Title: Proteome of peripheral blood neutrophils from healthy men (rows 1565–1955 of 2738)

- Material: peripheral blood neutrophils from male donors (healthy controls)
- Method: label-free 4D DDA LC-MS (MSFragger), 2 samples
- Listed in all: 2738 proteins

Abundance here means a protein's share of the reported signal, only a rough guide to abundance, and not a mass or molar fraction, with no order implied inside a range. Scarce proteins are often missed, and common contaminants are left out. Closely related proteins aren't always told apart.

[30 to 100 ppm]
- A2M – Alpha-2-macroglobulin
- AARS1 – Alanine--tRNA ligase, cytoplasmic
- ABCF1 – ATP-binding cassette sub-family F member 1
- ABHD16A – Phosphatidylserine lipase ABHD16A
- ACADS – Short-chain specific acyl-CoA dehydrogenase, mitochondrial
- ACBD3 – Golgi resident protein GCP60
- ACOT9 – Acyl-coenzyme A thioesterase 9, mitochondrial
- ACSL3 – Fatty acid CoA ligase Acsl3
- ACSL4 – Long-chain-fatty-acid--CoA ligase 4
- ACSS1 – Acetyl-coenzyme A synthetase 2-like, mitochondrial
- ADH5 – Alcohol dehydrogenase class-3
- ADSL – Adenylosuccinate lyase
- AFG3L2 – Mitochondrial inner membrane m-AAA protease component AFG3L2
- AFP – Alpha fetoprotein
- ALAD – Delta-aminolevulinic acid dehydratase
- ALDH1A1 – Aldehyde dehydrogenase 1A1
- ALDH3A2 – Aldehyde dehydrogenase family 3 member A2
- ALDH6A1 – Methylmalonate-semialdehyde/malonate-semialdehyde dehydrogenase [acylating], mitochondrial
- ALG5 – Dolichyl-phosphate beta-glucosyltransferase
- ANKRD13A – Ankyrin repeat domain-containing protein 13A
- AOAH – Acyloxyacyl hydrolase
- AP3S1 – AP-3 complex subunit sigma-1
- APOA4 – Apolipoprotein A-IV
- APOE – Apolipoprotein E
- APOL2 – Apolipoprotein L2
- AQR – RNA helicase aquarius
- ARFIP1 – Arfaptin-1
- ARHGAP30 – Rho GTPase-activating protein 30
- ARHGEF7 – Rho guanine nucleotide exchange factor (GEF) 7, isoform CRA_b
- ARSA – Arylsulfatase A
- ATM – Serine-protein kinase ATM
- ATP6V1H – V-type proton ATPase subunit H
- B2R858 – RNA helicase
- B4DJ63 – Serine hydroxymethyltransferase
- B4DMJ5 – cDNA FLJ53012, highly similar to Tubulin beta-7 chain
- B4DSZ2 – cDNA FLJ50653, highly similar to Rattus norvegicus CUG triplet repeat, RNA binding protein 2 (Cugbp2), mRNA
- B4E1Z4 – Complement C2
- B4E2Z8 – Acylglycerol kinase, mitochondrial
- B7Z4B7 – cDNA FLJ52561, highly similar to Four and a half LIM domains protein 1
- BAG6 – Large proline-rich protein BAG6
- BCL7C – BAF chromatin remodeling complex subunit BCL7C
- BOLA2B – BolA family member 2B
- BPNT2 – Golgi-resident adenosine 3',5'-bisphosphate 3'-phosphatase
- BRCC3 – Lys-63-specific deubiquitinase BRCC36
- BTK – Tyrosine-protein kinase BTK
- C1GALT1 – Glycoprotein-N-acetylgalactosamine 3-beta-galactosyltransferase 1
- C4A – Complement C4-A
- CALCOCO2 – Calcium-binding and coiled-coil domain-containing protein 2
- CALU – Calumenin
- CAMKK2 – Calcium/calmodulin-dependent protein kinase kinase 2
- CAST – Calpastatin
- CCAR2 – Cell cycle and apoptosis regulator protein 2
- CD300A – CMRF35-like molecule 8
- CD74-Ntrk1 – Tyrosine-protein kinase receptor
- CES1 – Liver carboxylesterase 1
- CHID1 – Chitinase domain-containing protein 1
- CHMP1B – Charged multivesicular body protein 1b
- CHMP2A – Charged multivesicular body protein 2a
- CHUK – Inhibitor of nuclear factor kappa-B kinase subunit alpha
- CISD1 – CDGSH iron-sulfur domain-containing protein 1
- CISD2 – CDGSH iron-sulfur domain-containing protein 2
- CLCN7 – H(+)/Cl(-) exchange transporter 7
- CMPK1 – UMP-CMP kinase
- COA3 – Cytochrome c oxidase assembly factor 3 homolog, mitochondrial
- COLGALT1 – Procollagen galactosyltransferase 1
- COMT – Catechol O-methyltransferase
- COPG2 – Coatomer subunit gamma-2
- COPS2 – COP9 signalosome complex subunit 2
- CP – Ceruloplasmin
- CPQ – Carboxypeptidase Q
- CSRP1 – Cysteine and glycine-rich protein 1
- CUL2 – Cullin-2
- CUL3 – Cullin-3
- CUL4B – Cullin-4B
- CUL5 – Cullin-5
- CYTH1 – Cytohesin 1
- DCTN4 – Dynactin subunit 4
- DCXR – L-xylulose reductase
- DDX23 – Probable ATP-dependent RNA helicase DDX23
- DDX46 – RNA helicase
- DENND10 – DENN domain-containing protein 10
- DGAT1 – Diacylglycerol O-acyltransferase 1
- DHX38 – Pre-mRNA-splicing factor ATP-dependent RNA helicase PRP16
- DIP2B – Disco-interacting protein 2 homolog B
- DMTN – Dematin
- DNAJB1 – DnaJ homolog subfamily B member 1
- DNASE1L1 – Deoxyribonuclease-1-like 1
- DNM1L – DNM1L protein
- DPYSL2 – Dihydropyrimidinase like 2
- DSP – Desmoplakin
- DTYMK – Thymidylate kinase
- DUT – Deoxyuridine 5'-triphosphate nucleotidohydrolase, mitochondrial
- EEF1E1 – Eukaryotic translation elongation factor 1 epsilon-1
- EIF1AY – Eukaryotic translation initiation factor 1A, Y-chromosomal
- EIF5 – Eukaryotic translation initiation factor 5
- EIF5B – Eukaryotic translation initiation factor 5B
- ELMO2 – Engulfment and cell motility protein 2
- EMC1 – ER membrane protein complex subunit 1
- EMILIN1 – EMILIN-1
- EML2 – Echinoderm microtubule-associated protein-like 2
- EPS15 – Epidermal growth factor receptor substrate 15
- ERGIC3 – Endoplasmic reticulum-Golgi intermediate compartment protein 3
- ESAM – Endothelial cell-selective adhesion molecule
- EWSR1 – RNA-binding protein EWS
- EXOC2 – Exocyst complex component 2
- EXOC6 – Exocyst complex component 6
- FAM98B – Protein FAM98B
- FASN – Fatty acid synthase
- FBXO6 – F-box only protein 6
- FEN1 – Flap endonuclease 1
- FGD3 – FYVE, RhoGEF and PH domain-containing protein 3
- FUCA2 – Plasma alpha-L-fucosidase
- GABARAPL2 – Gamma-aminobutyric acid receptor-associated protein-like 2
- GAK – Cyclin-G-associated kinase
- GALNT2 – Polypeptide N-acetylgalactosaminyltransferase 2
- GLUD2 – Glutamate dehydrogenase 2, mitochondrial
- GNPDA1 – Glucosamine-6-phosphate deaminase 1
- GOT1 – Aspartate aminotransferase, cytoplasmic
- GPR84 – G-protein coupled receptor 84
- GPS1 – COP9 signalosome complex subunit 1
- GRHPR – Glyoxylate reductase/hydroxypyruvate reductase
- GRPEL1 – GrpE protein homolog 1, mitochondrial
- H1-0 – Histone H1.0
- HGSNAT – Heparan-alpha-glucosaminide N-acetyltransferase
- HIBCH – 3-hydroxyisobutyryl-CoA hydrolase, mitochondrial
- HINT1 – Adenosine 5'-monophosphoramidase HINT1
- HLA-C – HLA class I histocompatibility antigen, C alpha chain
- HLA-DPB1 – HLA class II histocompatibility antigen, DP beta 1 chain
- HLA-F – HLA class I histocompatibility antigen, alpha chain F
- HMGB3 – High mobility group protein B3
- HMGN1 – Non-histone chromosomal protein HMG-14
- HNRNPDL – Heterogeneous nuclear ribonucleoprotein D-like
- HPCAL1 – Hippocalcin-like protein 1
- IDH3A – Isocitrate dehydrogenase [NAD] subunit alpha, mitochondrial
- IDUA – Alpha-L-iduronidase
- IGHG2 – Immunoglobulin heavy constant gamma 2
- IL17RA – Interleukin-17 receptor A
- IRAG2 – Inositol 1,4,5-triphosphate receptor associated 2
- ITGA9 – Integrin alpha-9
- ITIH2 – Inter-alpha-trypsin inhibitor heavy chain H2
- ITIH4 – Inter-alpha-trypsin inhibitor heavy chain H4
- ITPRIP – Inositol 1,4,5-trisphosphate receptor-interacting protein
- JAK1 – Tyrosine-protein kinase JAK1
- KARS1 – Lysine--tRNA ligase
- KBTBD11 – Kelch repeat and BTB domain-containing protein 11
- LACTB – Serine beta-lactamase-like protein LACTB, mitochondrial
- LCLAT1 – Lysocardiolipin acyltransferase 1
- LILRA5 – Immunoglobulin-like receptor subfamily A member 5
- LMNA – Prelamin-A/C
- LONP1 – Lon protease homolog, mitochondrial
- LPCAT1 – Lysophosphatidylcholine acyltransferase 1
- LRCH4 – Leucine-rich repeat and calponin homology domain-containing protein 4
- LRPAP1 – Alpha-2-macroglobulin receptor-associated protein
- LRRC47 – Leucine-rich repeat-containing protein 47
- LRRFIP2 – Leucine-rich repeat flightless-interacting protein 2
- LSM4 – U6 snRNA-associated Sm-like protein LSm4
- LUC7L2 – Putative RNA-binding protein Luc7-like 2
- MAP4K4 – Mitogen-activated protein kinase kinase kinase kinase 4
- MBOAT2 – Membrane-bound glycerophospholipid O-acyltransferase 2
- MBOAT7 – Membrane-bound acylglycerophosphatidylinositol O-acyltransferase MBOAT7
- MFSD10 – Major facilitator superfamily domain-containing protein 10
- MICU2 – Calcium uptake protein 2, mitochondrial
- MRE11 – Double-strand break repair protein MRE11
- MTMR3 – Phosphatidylinositol-3,5-bisphosphate 3-phosphatase MTMR3
- MTOR – Serine/threonine-protein kinase mTOR
- MYL9 – Myosin regulatory light polypeptide 9
- MYLK – Myosin light chain kinase, smooth muscle
- MYO5A – Unconventional myosin-Va
- NADK2 – NAD kinase 2, mitochondrial
- NADSYN1 – Glutamine-dependent NAD(+) synthetase
- NAPG – Gamma-soluble NSF attachment protein
- NDUFA10 – NADH dehydrogenase [ubiquinone] 1 alpha subcomplex subunit 10, mitochondrial
- NDUFA2 – NADH dehydrogenase [ubiquinone] 1 alpha subcomplex subunit 2
- NDUFA6 – NADH dehydrogenase [ubiquinone] 1 alpha subcomplex subunit 6
- NDUFA8 – NADH dehydrogenase [ubiquinone] 1 alpha subcomplex subunit 8
- NDUFS7 – NADH dehydrogenase [ubiquinone] iron-sulfur protein 7, mitochondrial
- NDUFV1 – NADH dehydrogenase [ubiquinone] flavoprotein 1, mitochondrial
- NFYC – Nuclear transcription factor Y subunit gamma
- NHLRC3 – NHL repeat-containing protein 3
- NLRX1 – NLR family member X1
- NME4 – Nucleoside diphosphate kinase, mitochondrial
- NMNAT1 – Nicotinamide/nicotinic acid mononucleotide adenylyltransferase 1
- NRAS – GTPase NRas
- NRBF2 – Nuclear receptor-binding factor 2
- NRBP1 – Nuclear receptor-binding protein
- NRDC – Nardilysin
- NRM – Nurim
- NUCKS1 – Nuclear ubiquitous casein and cyclin-dependent kinase substrate 1
- NUMB – Protein numb homolog
- NUP107 – Nuclear pore complex protein Nup107
- NUP153 – Nuclear pore complex protein Nup153
- NUP35 – Nucleoporin NUP35
- NUP88 – Nuclear pore complex protein Nup88
- OLA1 – Obg-like ATPase 1
- OSBPL8 – Oxysterol-binding protein-related protein 8
- OSBPL9 – Oxysterol-binding protein-related protein 9
- OXSR1 – Serine/threonine-protein kinase OSR1
- P2RY13 – P2Y purinoceptor 13
- PAAF1 – Proteasomal ATPase-associated factor 1
- PCBD2 – Pterin-4-alpha-carbinolamine dehydratase 2
- PCNA – Proliferating cell nuclear antigen
- PCYT1A – Choline-phosphate cytidylyltransferase A
- PECR – Peroxisomal trans-2-enoyl-CoA reductase
- PELO – Protein pelota homolog
- PFDN2 – Prefoldin subunit 2
- PFKFB2 – 6-phosphofructo-2-kinase/fructose-2,6-bisphosphatase 2
- PFKP – ATP-dependent 6-phosphofructokinase, platelet type
- PIK3R4 – Phosphoinositide 3-kinase regulatory subunit 4
- PLA2G4A – Cytosolic phospholipase A2
- PLCB2 – 1-phosphatidylinositol 4,5-bisphosphate phosphodiesterase beta-2
- PLGRKT – Plasminogen receptor (KT)
- POLR2B – DNA-directed RNA polymerase II subunit RPB2
- POLR2E – DNA-directed RNA polymerases I, II, and III subunit RPABC1
- POLR2H – DNA-directed RNA polymerases I, II, and III subunit RPABC3
- PPCS – Phosphopantothenate--cysteine ligase
- PPP1R9B – Neurabin-2
- PPP4C – Serine/threonine-protein phosphatase 4 catalytic subunit
- PPP6R3 – Serine/threonine-protein phosphatase 6 regulatory subunit 3
- PRG3 – Proteoglycan 3
- PRKAA1 – 5'-AMP-activated protein kinase catalytic subunit alpha-1
- PROS1 – Protein S
- PRPF40A – Pre-mRNA-processing factor 40 homolog A
- PRSS57 – Serine protease 57
- PSMB5 – Proteasome subunit beta type-5
- PSMD1 – 26S proteasome non-ATPase regulatory subunit 1
- PSME3 – PSME3 protein
- PTGES3 – Prostaglandin E synthase 3
- PUF60 – Poly(U)-binding-splicing factor PUF60
- Q14XI3 – Cytochrome c oxidase subunit 2
- RAD21 – Double-strand-break repair protein rad21 homolog
- RAP1B – Ras-related protein Rap-1b
- RBMX – RNA-binding motif protein, X chromosome
- RCC2 – Protein RCC2
- RECQL – ATP-dependent DNA helicase Q1
- REL – Proto-oncogene c-Rel
- REPS2 – RalBP1-associated Eps domain-containing protein 2
- RIPOR2 – Rho family-interacting cell polarization regulator 2
- RNPS1 – RNA-binding protein with serine-rich domain 1
- RPL10 – Ribosomal protein L10
- RPL13A – Large ribosomal subunit protein uL13
- RPL19 – Large ribosomal subunit protein eL19
- RPL23 – Large ribosomal subunit protein uL14
- RPS12 – Small ribosomal subunit protein eS12
- RPS15 – Small ribosomal subunit protein uS19
- RPS28 – Small ribosomal subunit protein eS28
- RPS5 – Small ribosomal subunit protein uS7
- RPS6KA5 – Ribosomal protein S6 kinase alpha-5
- RRAS – Ras-related protein R-Ras
- RUSF1 – RUS family member 1
- SAP18 – Histone deacetylase complex subunit SAP18
- SARNP – SAP domain-containing ribonucleoprotein
- SART3 – Spliceosome associated factor 3, U4/U6 recycling protein
- SEC23IP – SEC23-interacting protein
- SEC24C – Protein transport protein Sec24C
- SEC31A – Protein transport protein Sec31A
- SEC63 – Translocation protein SEC63 homolog
- SELPLG – P-selectin glycoprotein ligand 1
- SEMA4A – Semaphorin 4A
- SERPINB8 – Serpin B8
- SERPINB9 – Serpin B9
- SF3A1 – Splicing factor 3A subunit 1
- SH3KBP1 – SH3 domain-containing kinase-binding protein 1
- SIGLEC7 – Sialic acid-binding Ig-like lectin 7
- SIRPB2 – Signal-regulatory protein beta-2
- SKIC8 – Superkiller complex protein 8
- SLC12A6 – Solute carrier family 12 member 6
- SLC25A1 – Plasma membrane citrate carrier
- SLC27A3 – Long-chain fatty acid transport protein 3
- SLC35A4 – SLC35A4 upstream open reading frame protein
- SLIRP – SRA stem-loop-interacting RNA-binding protein, mitochondrial
- SMARCB1 – SWI/SNF-related matrix-associated actin-dependent regulator of chromatin subfamily B member 1
- SMARCC2 – SWI/SNF complex subunit SMARCC2
- SMS – Spermine synthase
- SNRPA – U1 small nuclear ribonucleoprotein A
- SNX3 – Sorting nexin-3
- SNX6 – Sorting nexin-6
- SP100 – Nuclear autoantigen Sp-100
- SPG21 – Maspardin
- SPRYD4 – SPRY domain-containing protein 4
- SRGAP3:RAF1 – SRGAP3:RAF1 fusion protein
- SRPRB – Signal recognition particle receptor subunit beta
- SSRP1 – FACT complex subunit SSRP1
- STAM2 – Signal transducing adapter molecule 2
- STAT1 – Signal transducer and activator of transcription 1-alpha/beta
- STK26 – Serine/threonine-protein kinase 26
- STRAP – Serine-threonine kinase receptor-associated protein
- STX11 – Syntaxin-11
- STXBP3 – Syntaxin-binding protein 3
- SULT1B1 – Sulfotransferase 1B1
- SUPT5H – Transcription elongation factor SPT5
- SVIP – Small VCP/p97-interacting protein
- SYNE2 – Nesprin-2
- SYNGR1 – Synaptogyrin-1
- TACC3 – Transforming acidic coiled-coil-containing protein 3
- TBC1D2B – TBC1 domain family member 2B
- TBC1D9B – TBC1 domain family member 9B
- TES – Testin
- TIMM10 – Mitochondrial import inner membrane translocase subunit Tim10
- TM9SF2 – Transmembrane 9 superfamily member 2
- TMC6 – Transmembrane channel-like protein 6
- TMEM160 – Transmembrane protein 160
- TMEM192 – Transmembrane protein 192
- TMEM70 – Transmembrane protein 70, mitochondrial
- TNIP2 – TNFAIP3-interacting protein 2
- TNPO1 – Transportin-1
- TRAPPC1 – Trafficking protein particle complex subunit 1
- TRAPPC8 – Trafficking protein particle complex subunit 8
- TRIM25 – E3 ubiquitin/ISG15 ligase TRIM25
- TSC22D4 – TSC22 domain family protein 4
- UBA6 – Ubiquitin-like modifier-activating enzyme 6
- UBASH3B – Ubiquitin-associated and SH3 domain-containing protein B
- UBE2K – Ubiquitin-conjugating enzyme E2 K
- UBE2M – NEDD8-conjugating enzyme Ubc12
- UBE3C – Ubiquitin-protein ligase E3C
- UBTF – Nucleolar transcription factor 1
- UCC1 – Mammalian ependymin-related protein 1
- USP24 – Ubiquitin carboxyl-terminal hydrolase 24
- VARS1 – Valine--tRNA ligase
- VPS13A – Intermembrane lipid transfer protein VPS13A
- VPS28 – Vacuolar protein sorting-associated protein 28 homolog
- VPS35L – VPS35 endosomal protein-sorting factor-like
- VPS41 – Vacuolar protein sorting-associated protein 41 homolog
- WAS – Actin nucleation-promoting factor WAS
- WDR26 – WD repeat-containing protein 26
- YTHDF1 – YTH domain-containing family protein 1
- ZZEF1 – Zinc finger ZZ-type and EF-hand domain-containing protein 1

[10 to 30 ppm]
- A0A5C2G4Z7 – IGL c1373_light_IGKV3-20_IGKJ2
- A8K9B9 – cDNA FLJ77391, highly similar to Homo sapiens EH-domain containing 4 (EHD4), mRNA
- ADD2 – Beta-adducin
- APOB – Apolipoprotein B (Including Ag(X) antigen)
- CACYBP – Calcyclin-binding protein
- CARS2 – Probable cysteine--tRNA ligase, mitochondrial
- CDC40 – Pre-mRNA-processing factor 17
- CEACAM3 – Cell adhesion molecule CEACAM3
- COX7A2L – Cytochrome c oxidase subunit 7A2-like, mitochondrial
- CSTB – Cystatin-B
- DGUOK – Deoxyguanosine kinase, mitochondrial
- DRAP1 – Dr1-associated corepressor
- ECE1 – Endothelin-converting enzyme 1
- EIF6 – Eukaryotic translation initiation factor 6
- ERBIN – Erbin
- EXOC4 – Exocyst complex component 4
- GBF1 – Golgi-specific brefeldin A-resistance guanine nucleotide exchange factor 1
- GLOD4 – Glyoxalase domain-containing protein 4
- HAGH – Hydroxyacylglutathione hydrolase, mitochondrial
- HEL-176 – Epididymis luminal protein 176
- HOOK3 – Protein Hook homolog 3
- HZGJ – Dynein axonemal assembly factor 10
- IL1RAP – Interleukin-1 receptor accessory protein
- IPO7 – Importin-7
- LARS1 – Leucine--tRNA ligase, cytoplasmic
- LMTK2 – Serine/threonine-protein kinase LMTK2
- MAOB – Amine oxidase [flavin-containing] B
- MARCKSL1 – MARCKS-related protein
- MIA2 – Melanoma inhibitory activity protein 2
- NCBP1 – Nuclear cap-binding protein subunit 1
- NCEH1 – Neutral cholesterol ester hydrolase 1
- NDUFB1 – NADH dehydrogenase [ubiquinone] 1 beta subcomplex subunit 1
- NDUFB7 – NADH dehydrogenase [ubiquinone] 1 beta subcomplex subunit 7
- NFKB2 – Nuclear factor NF-kappa-B p100 subunit
- NOP56 – Nucleolar protein 56
- NUDT19 – Acyl-coenzyme A diphosphatase NUDT19
- PAK1 – Serine/threonine-protein kinase PAK 1
- PFDN6 – Prefoldin subunit 6
- PI4KA – Phosphatidylinositol 4-kinase alpha
- PIGS – GPI-anchor transamidase component PIGS
- PIK3CG – Phosphatidylinositol 4,5-bisphosphate 3-kinase catalytic subunit gamma isoform
- PNN – Pinin
- POTEE – POTE ankyrin domain family member E
- PPIL1 – Peptidyl-prolyl cis-trans isomerase-like 1
- PTPRE – Receptor-type tyrosine-protein phosphatase epsilon
- RAB4B – Ras-related protein Rab-4B
- RASSF5 – Ras association domain-containing protein 5
- RDH11 – Retinol dehydrogenase 11
- SBF1 – Myotubularin-related protein 5
- SCAMP2 – Secretory carrier-associated membrane protein 2
- SCARB2 – Lysosome membrane protein 2
- SEC61B – Protein transport protein Sec61 subunit beta
- SEH1L – Nucleoporin SEH1
- SLC2A5 – Solute carrier family 2, facilitated glucose transporter member 5
- SLC3A2 – Amino acid transporter heavy chain SLC3A2
- SMARCA2 – SWI/SNF-related matrix-associated actin-dependent regulator of chromatin subfamily A member 2
- SNCA – Alpha-synuclein
- STX4 – Syntaxin-4
- TMEM33 – Transmembrane protein 33
- TRA2B – Transformer-2 protein homolog beta
- TRAPPC12 – Trafficking protein particle complex subunit 12
- UGP2 – UTP--glucose-1-phosphate uridylyltransferase
- VBP1 – Prefoldin subunit 3
- VTA1 – Vacuolar protein sorting-associated protein VTA1 homolog
- ZNF787 – Zinc finger protein 787